## sf3a3 Splicing factor 3a, subunit 3 in Danio rerio

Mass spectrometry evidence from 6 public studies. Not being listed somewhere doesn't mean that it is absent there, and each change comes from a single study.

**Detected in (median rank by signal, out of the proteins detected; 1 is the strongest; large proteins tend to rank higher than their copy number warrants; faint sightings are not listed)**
• PAC2 cells | rank 1500 of 6400 (1 study)
• larva | rank 1800 of 6000 (1 study)
• liver | rank 1800 of 5200 (1 study)
• atrium | rank 2300 of 5300 (1 study)
• ventricle | rank 2400 of 5000 (1 study)
• larval trunk | rank 3000 of 5700 (1 study)

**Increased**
• bbs1 knockout vs wild type, in whole eyes of adult zebrafish: 2.1× (n=4)